Title: Bacillus subtilis ykfD (Putative oligopeptide transport ATP-binding protein YkfD)

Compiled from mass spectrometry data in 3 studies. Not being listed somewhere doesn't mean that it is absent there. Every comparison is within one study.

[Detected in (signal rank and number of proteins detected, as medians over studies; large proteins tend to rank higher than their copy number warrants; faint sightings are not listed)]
- spores; rank 780 of 1800 (1 study)
- cultured cells; rank 1100 of 1600 (1 study)

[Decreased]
- 75 g/L surfactin (10 min) vs untreated, in Bacillus subtilis strain 168 (KM0) cells grown in mineral salt medium: 1.5x (n=3)
- 20 h vs 8 h of biofilm growth, in pellicle biofilm of Bacillus subtilis NCIB 3610: 2.2x (n=3)